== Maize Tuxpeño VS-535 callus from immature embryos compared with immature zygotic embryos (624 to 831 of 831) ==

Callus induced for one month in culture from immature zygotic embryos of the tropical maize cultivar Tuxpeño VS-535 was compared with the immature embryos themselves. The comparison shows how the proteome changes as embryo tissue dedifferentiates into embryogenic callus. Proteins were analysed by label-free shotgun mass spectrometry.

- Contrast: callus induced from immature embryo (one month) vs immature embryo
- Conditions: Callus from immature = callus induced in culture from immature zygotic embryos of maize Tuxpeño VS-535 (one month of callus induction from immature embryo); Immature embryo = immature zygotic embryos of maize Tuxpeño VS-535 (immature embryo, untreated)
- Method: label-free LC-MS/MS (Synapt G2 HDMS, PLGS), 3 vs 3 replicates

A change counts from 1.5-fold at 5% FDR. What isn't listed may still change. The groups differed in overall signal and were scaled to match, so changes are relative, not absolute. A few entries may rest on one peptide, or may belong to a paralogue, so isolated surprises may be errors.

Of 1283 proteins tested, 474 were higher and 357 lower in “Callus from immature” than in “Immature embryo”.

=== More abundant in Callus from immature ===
id,protein_id,description,fold_change
GAPC,A0A0N9YMA1,Glyceraldehyde 3-phosphate dehydrogenase,1.6×
GLB1,P15590,Globulin-1 S allele,1.6×
LOC100216896,B4FKA4,40S ribosomal protein S14,1.6×
GLB1_0,A0A317YIM6,Globulin-1 S allele,1.6×
B6T7A4,B6T7A4,Glyceraldehyde-3-phosphate dehydrogenase,1.6×
ZEAMMB73_Zm00001d049234,K7TSD2,Serine hydroxymethyltransferase,1.6×
LOC100282267,B4FPG2,Actin-1,1.6×
ZEAMMB73_Zm00001d014258,A0A1D6GRA6,Alanine aminotransferase5,1.6×
ZEAMMB73_Zm00001d033447,C0PGM3,Globulin-1 S allele,1.6×
Zm00014a_025137,A0A317Y8E2,Aspartic proteinase oryzasin-1,1.6×
CYTMDH,G9DBM9,Malate dehydrogenase,1.6×
GAPC2,Q09054,"Glyceraldehyde-3-phosphate dehydrogenase 2, cytosolic",1.6×
B6SJZ8,B6SJZ8,Glyceraldehyde-3-phosphate dehydrogenase,1.6×
ZEAMMB73_Zm00001d049641,C4JBS8,Glyceraldehyde-3-phosphate dehydrogenase,1.6×
GAPC1,P08735,"Glyceraldehyde-3-phosphate dehydrogenase 1, cytosolic",1.6×
TPIC_4,A0A3L6FWK0,Triosephosphate isomerase_ chloroplastic,1.6×
GAPC2_0,A0A3L6EAV8,Glyceraldehyde-3-phosphate dehydrogenase,1.6×
RPL12_6,A0A3L6G2H7,60S ribosomal protein L12,1.6×
RPL12_5,A0A3L6FYG1,60S ribosomal protein L12,1.6×
RPL12_4,A0A3L6F2P9,60S ribosomal protein L12,1.6×
GAPC1_2,A0A3L6F250,Glyceraldehyde-3-phosphate dehydrogenase 1_ cytosolic,1.6×
LOC542718,B4FQW6,Glyceraldehyde-3-phosphate dehydrogenase,1.6×
ZEAMMB73_Zm00001d009594,A0A1D6FKF4,Aspartic proteinase A1,1.6×
B6T1W9,B6T1W9,60S ribosomal protein L12,1.6×
ACT1_5,A0A3L6DU51,Actin-1,1.5×
B4F820,B4F820,"Triosephosphate isomerase, chloroplastic",1.5×
B6T5K6,B6T5K6,Actin-1,1.5×
B6TG76,B6TG76,Glyceraldehyde-3-phosphate dehydrogenase,1.5×
GAPC1_1,A0A3L6EXQ6,Glyceraldehyde-3-phosphate dehydrogenase,1.5×
RPL12A,A0A3L6EQT9,60S ribosomal protein L12-1,1.5×
P12863,P12863,"Triosephosphate isomerase, cytosolic",1.5×
TPIS_0,A0A3L6FJN5,Triosephosphate isomerase_ cytosolic,1.5×
B4G0L9,B4G0L9,Glyceraldehyde-3-phosphate dehydrogenase,1.5×
ZEAMMB73_Zm00001d039865,B4FNW1,Triose phosphate isomerase4,1.5×
C0PE24,C0PE24,"Triosephosphate isomerase, cytosolic",1.5×
gpc4,Q43359,Cytosolic glyceroldehyde-3-phosphate dehydrogenase GAPC4,1.5×
B6SIG5,B6SIG5,Triosephosphate isomerase_ cytosolic,1.5×
ZEAMMB73_Zm00001d017121,A0A1D6HCF4,Glyceraldehyde-3-phosphate dehydrogenase4,1.5×
GAPC3_0,A0A3L6EJY2,Glyceraldehyde-3-phosphate dehydrogenase,1.5×
GAPC3,Q43247,"Glyceraldehyde-3-phosphate dehydrogenase 3, cytosolic",1.5×
GAPC3_1,A0A3L6F6D7,Glyceraldehyde-3-phosphate dehydrogenase,1.5×
B4FDF4,B4FDF4,"Triosephosphate isomerase, chloroplastic",1.5×
LOC100216970,B4FN19,60S ribosomal protein L12-3,1.5×
B4FRM3,B4FRM3,fructose-bisphosphate aldolase,1.5×
Q9SBE6,Q9SBE6,Globulin-1,1.5×

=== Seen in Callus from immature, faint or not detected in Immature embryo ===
gene_or_accession,accession,description,replicates_detected
C4J100,C4J100,CBS domain-containing protein,3/3
ZEAMMB73_Zm00001d021901,C0P7Y2,Stress-induced protein1,3/3
P13867,P13867,Alpha-amylase/trypsin inhibitor,3/3
TSJT1_2,A0A3L6G703,Stem-specific protein TSJT1,3/3
GSTU6_15,A0A317Y1Z9,Putative glutathione S-transferase GSTU6,3/3
B4FWQ7,B4FWQ7,AB hydrolase-1 domain-containing protein,3/3
B4FAV1,B4FAV1,Germin-like protein,3/3
B6TLR1,B6TLR1,Vignain,3/3
CEP1,A0A317YGG5,KDEL-tailed cysteine endopeptidase CEP1,3/3
ZEAMMB73_Zm00001d018487,A0A1D6HPL2,3-ketoacyl-CoA thiolase 2 peroxisomal,3/3
Ephx2_1,A0A3L6EHR6,Bifunctional epoxide hydrolase 2,3/3
B6TD17,B6TD17,Epoxide hydrolase 2,3/3
ZEAMMB73_Zm00001d024014,K7TP80,Zinc finger (C3HC4-type RING finger) family protein,3/3
ZEAMMB73_Zm00001d031971,A0A1D6KMS8,Vignain,3/3
LOC100273297,Q6JAH6,Glutathione peroxidase,3/3
FOR1_1,A0A3L6DVL4,Polygalacturonase inhibitor 1,3/3
LOC100857032,C0PLI2,Cold shock protein 2,3/3
Zm00014a_032332,A0A3L6G646,"4-hydroxy-7-methoxy-3-oxo-3,4-dihydro-2H-1,4-benzoxazin-2-yl glucosidebeta-D-glucosidase",3/3
Zm00014a_019400,A0A3L6G0M8,Putative phospholipid hydroperoxide glutathione peroxidase 6_ mitochondrial,3/3
B4FQL4,B4FQL4,6PGD domain-containing protein,3/3
GP,Q8LK64,Glutathione peroxidase,3/3
B6TE77,B6TE77,1-aminocyclopropane-1-carboxylate oxidase 1,3/3
GSTU1_1,A0A317Y1J7,Putative glutathione S-transferase GSTU1,3/3
GST5,O24595,Glutathione transferase,3/3
LOC100283791,B6TLW3,Fiber protein Fb19,3/3
C0P9T7,C0P9T7,Cupin_1 domain-containing protein,3/3
B4FV65,B4FV65,UspA domain-containing protein,3/3
ZEAMMB73_Zm00001d002065,A0A1D6DW38,Insect resistance3,3/3
LOC100283989,B4FQW0,Stem-specific protein TSJT1,3/3
B6T669,B6T669,Cysteine protease 1,3/3
ZEAMMB73_Zm00001d049179,A0A1D6PSX8,O-methyltransferase ZRP4,3/3
LOC100280390,B8A3K1,Glutathione S-transferase family protein,3/3
mir3,O22500,Cysteine proteinase Mir3,3/3
B6SQX0,B6SQX0,ADH_N_2 domain-containing protein,3/3
ZEAMMB73_Zm00001d047930,A0A1D6PEZ3,Pept_C1 domain-containing protein,3/3
B6TL22,B6TL22,Protein P21,3/3
Q9SLY9,Q9SLY9,Cysteine protease component of protease-inhibitor complex,3/3
Zm00014a_012937,A0A3L6F3I2,Stem-specific protein TSJT1,3/3
Q0GQW9,Q0GQW9,Allene oxide synthase,3/3
LOC103650330,A0A1D6MUQ1,Beta-glucosidase 17,3/3
Zm00014a_022094,A0A3L6FA80,"4-hydroxy-7-methoxy-3-oxo-3,4-dihydro-2H-1,4-benzoxazin-2-yl glucosidebeta-D-glucosidase",3/3
yqjG_0,A0A3L6DKT8,Glutathionyl-hydroquinone reductase YqjG,3/3
B4FR06,B4FR06,Gln-synt_C domain-containing protein,3/3
LOC100217011,B4FBH0,Peroxidase,3/3
ZEAMMB73_Zm00001d039504,A0A1D6MHR4,Pept_C1 domain-containing protein,3/3
BX7,B1P123,TRIBOA-glucoside O-methyltransferase BX7,3/3
B6T9T0,B6T9T0,O-methyltransferase ZRP4,3/3
Os04g0650000_6,A0A3L6F9Z3,Oryzain alpha chain,3/3
A0A1X7YI07,A0A1X7YI07,Pept_C1 domain-containing protein,3/3
C0P9G9,C0P9G9,CSD_1 domain-containing protein,3/3
ZEAMMB73_Zm00001d005347,A0A1D6ELX4,Monodehydroascorbate reductase homolog1,3/3
C0PKI9,C0PKI9,CSD_1 domain-containing protein,3/3
rf2b,W8TP90,Aldehyde dehydrogenase 2-2,3/3
C0PAD4,C0PAD4,CCHC-type domain-containing protein,3/3
B6TAF8,B6TAF8,Thiol protease aleurain,3/3
EXPB3_4,A0A317YAF6,Expansin-B3,3/3
B6T5F5,B6T5F5,O-methyltransferase ZRP4,3/3
CCP2,Q10717,Cysteine proteinase 2,3/3
ZEAMMB73_Zm00001d051754,A0A1D6Q9M2,Aldehyde dehydrogenase2,3/3
ALDH2B4,A0A3L6F625,Aldehyde dehydrogenase family 2 member B4_ mitochondrial,3/3
see1,Q43705,Cysteine protease,3/3
LOC100273989,B4FYH1,Peroxidase,3/3
B6T715,B6T715,Aldehyde dehydrogenase,3/3

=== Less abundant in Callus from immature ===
id,accession,name,fold_change
C0PDB9,C0PDB9,Tubulin beta chain,2×
C4J938,C4J938,Ribosomal_L16 domain-containing protein,2×
B6T8L6,B6T8L6,Fructokinase-2,2×
ZEAMMB73_Zm00001d042282,C0PC61,Aldolase-type TIM barrel family protein,2×
ARF1_7,A0A3L6DNM1,ADP-ribosylation factor 1,1.9×
ZEAMMB73_Zm00001d016166,A0A1D6H603,Phosphoenolpyruvate carboxylase2,1.9×
ZEAMMB73_Zm00001d017456,A0A1D6HEW8,Ypt homolog4,1.9×
ZEAMMB73_Zm00001d033128,B6T5B9,60S ribosomal protein L10-3,1.9×
LOC100280823,B6SMQ5,Triose phosphate isomerase5,1.9×
Zm00014a_015155,A0A3L6DT24,Triosephosphate isomerase_ cytosolic,1.9×
LOC100277908,B4FSP6,Uncharacterized protein,1.9×
C4J316,C4J316,D-3-phosphoglycerate dehydrogenase,1.9×
B6THF2,B6THF2,Fructokinase-2,1.9×
ZEAMMB73_Zm00001d009227,A0A1D6FI94,Tr-type G domain-containing protein,1.9×
TUBB3_1,A0A3L6EKA4,Tubulin beta-3 chain,1.9×
GF14C_4,A0A3L6E947,14-3-3-like protein GF14-C,1.9×
C0HIN7,C0HIN7,ATP citrate synthase,1.9×
Zm00014a_014266,A0A3L6DRS6,ATP-citrate synthase beta chain protein 1,1.9×
ARF1_0,A0A3L6E020,ADP-ribosylation factor 1,1.9×
ZEAMMB73_Zm00001d019191,A0A1D6HW36,ADP-ribosylation factor A1F,1.9×
ZEAMMB73_Zm00001d009127,A0A1D6FHT8,ATP-citrate synthase beta chain protein 2,1.8×
D2DMN0,D2DMN0,QM-like protein,1.8×
LOC100191408,B4F8Q2,"Heat shock 70 kDa protein, mitochondrial",1.8×
ZEAMMB73_Zm00001d035038,A0A1D6LDS7,Fructokinase-like 1 chloroplastic,1.8×
GRF1,P49106,14-3-3-like protein GF14-6,1.8×
GRF1_4,A0A3L6FUT9,14-3-3-like protein GF14-6,1.8×
ZEAMMB73_Zm00001d014124,A0A1D6GQ45,Cell division cycle protein 48,1.8×
C0P9K2,C0P9K2,"Heat shock 70 kDa protein, mitochondrial",1.8×
ARF_6,A0A3L6DJT7,ADP-ribosylation factor 2,1.8×
ZEAMMB73_Zm00001d027707,A0A1D6JNX2,Cell division control protein 48 homolog D,1.8×
LOC100280735,C0PLN9,D-3-phosphoglycerate dehydrogenase,1.8×
LOC100216623,B4FIX8,ADP-ribosylation factor A1B,1.8×
B6T2E7,B6T2E7,ADP-ribosylation factor 1,1.8×
B8A2B4,B8A2B4,WD_REPEATS_REGION domain-containing protein,1.8×
PGDH1_2,A0A3L6GEL4,D-3-phosphoglycerate dehydrogenase,1.8×
PFP-BETA,A0A1D6NR86,Pyrophosphate--fructose 6-phosphate 1-phosphotransferase subunit beta,1.8×
tal_1,A0A3L6DQJ9,Transaldolase,1.8×
LOC103644298,A0A1D6LAW0,Elongation factor 2,1.8×
B6TJT5,B6TJT5,14-3-3-like protein GF14-6,1.8×
LOC100278319,A0A1D6JNX1,Cell division control protein 48 homolog D,1.8×
LOC100282190,B4FQM2,Pyrophosphate--fructose 6-phosphate 1-phosphotransferase subunit beta,1.8×
ZEAMMB73_Zm00001d032859,A0A1D6KUJ0,Cell division control protein 48 homolog D,1.8×
F8UV61,F8UV61,Cell division cycle protein 48,1.8×
ARF1_5,A0A3L6ETV9,ADP-ribosylation factor,1.7×
ARF1,P49076,ADP-ribosylation factor,1.7×
ZEAMMB73_Zm00001d013007,A0A1D6GEU6,ADP-ribosylation factor homolog1,1.7×
B6UGR9,B6UGR9,60S ribosomal protein L10-3,1.7×
PFP-BETA_0,A0A3L6DGI5,Pyrophosphate--fructose 6-phosphate 1-phosphotransferase subunit beta,1.7×
ATPB_0,A0A3L6FK71,ATP synthase subunit beta_ mitochondrial,1.7×
ZEAMMB73_Zm00001d041550,A0A1D6MWU6,Heat shock 70 kDa protein 3,1.7×
LOC103650526,B7ZZ42,Heat shock 70 kDa protein 3,1.7×
C0PGK5,C0PGK5,Uncharacterized protein,1.7×
CDC48_2,A0A317YDV5,Cell division cycle protein 48,1.7×
B7ZYU3,B7ZYU3,PfkB domain-containing protein,1.7×
pco097024a,A0A1D6KUI9,Cell division control protein 48 homolog D,1.7×
LOC100285098,B6U0S1,Elongation factor 2,1.7×
ZEAMMB73_Zm00001d012770,A0A1D6GCC4,Putative translation elongation factor family protein,1.7×
Zm00014a_006516,A0A3L6DKY3,Elongation factor 2,1.7×
ZEAMMB73_Zm00001d045004,A0A1D6NSS9,LL-diaminopimelate aminotransferase chloroplastic,1.7×
LOS1_3,A0A317YE50,Elongation factor 2,1.7×
LOC100284080,B4FRC9,Aldolase-type TIM barrel family protein,1.7×
ZEAMMB73_Zm00001d030725,A0A1D6KE24,Heat shock protein 70,1.7×
LOC103639924,A0A1D6KE29,Heat shock protein 70,1.7×
Q9M7E3,Q9M7E3,Elongation factor 1-alpha,1.7×
LOC100382880,A0A1D6GQ42,Cell division cycle protein 48,1.7×
ZEAMMB73_Zm00001d039089,A0A1D6MDI3,Malate dehydrogenase,1.7×
HSP70-10_1,A0A317YGW6,Heat shock protein 10_ mitochondrial,1.7×
PFP-BETA_1,A0A3L6E6M0,Pyrophosphate--fructose 6-phosphate 1-phosphotransferase subunit beta,1.6×
C0PM42,C0PM42,Sucrose synthase,1.6×
ZEAMMB73_Zm00001d048409,A0A1D6PJZ1,Cell division control protein 48 homolog D,1.6×
HSP70_11,A0A3L6DEU1,Heat shock cognate protein,1.6×
LOC100285374,A0A1D6GMN4,Heat shock 70 kDa protein,1.6×
MED37C_1,A0A317Y6H2,Putative mediator of RNA polymerase II transcription subunit 37c,1.6×
LOC100193695,B4FFZ2,Ketol-acid reductoisomerase,1.6×
EF2,A0A317YFC2,Elongation factor 2,1.6×
HSP70_4,A0A3L6DM86,Heat shock protein,1.6×
ENO1_5,A0A3L6DHT0,Enolase 1,1.6×
LOC542247,C0P6F8,Sucrose synthase,1.6×
SUS1_0,A0A3L6DF72,Sucrose synthase,1.6×
SUS1,P49036,Sucrose synthase 2,1.6×
MED37C_0,A0A3L6DLH0,Putative mediator of RNA polymerase II transcription subunit 37c,1.6×
ZEAMMB73_Zm00001d047253,A0A1D6P848,Sucrose synthase,1.6×
ZEAMMB73_Zm00001d013842,A0A1D6GMN6,Heat shock 70 kDa protein,1.6×
HSP70_5,A0A3L6FJM2,Heat shock cognate protein,1.6×
ENO1,P26301,Enolase 1,1.6×
R40G2_0,A0A3L6DXA0,Ricin B-like lectin R40G2,1.6×
ZEAMMB73_Zm00001d022421,A0A1D6IMH7,Hydroxyproline-rich glycoprotein family protein,1.6×
LOC100280585,B6SJ21,Guanine nucleotide-binding protein beta subunit-like protein,1.5×
LOC103639569,K7VQA7,Cell division control protein 48 homolog D,1.5×
B6SL40,B6SL40,D-3-phosphoglycerate dehydrogenase,1.5×
ZEAMMB73_Zm00001d030373,C0HGV5,Enolase2,1.5×
B6T3P9,B6T3P9,Enolase,1.5×
RACK1A_0,A0A3L6E4Z8,Guanine nucleotide-binding protein subunit beta-like protein A,1.5×
B6SMV7,B6SMV7,Triosephosphate isomerase_ cytosolic,1.5×
Zm00014a_030392,A0A317YIW7,Enolase 2,1.5×
ZEAMMB73_Zm00001d045431,K7V794,Enolase 1,1.5×
B8A0W7,B8A0W7,phosphopyruvate hydratase,1.5×
ENO2,P42895,Enolase 2,1.5×
ZEAMMB73_Zm00001d034771,A0A1D6LAW3,Elongation factor 2,1.5×
Q9S9H1,Q9S9H1,FUSICOCCIN receptor 30 kDa protein,1.5×